== Drosophila melanogaster Uncharacterized protein, isoform A (CG11980) ==

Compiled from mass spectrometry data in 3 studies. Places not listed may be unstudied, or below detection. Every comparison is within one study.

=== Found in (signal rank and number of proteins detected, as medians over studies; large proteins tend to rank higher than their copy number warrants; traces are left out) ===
- S2R+ cells | rank 500 of 4200 (1 study)
- whole body | rank 570 of 3100 (1 study)
- head | rank 870 of 5300 (1 study)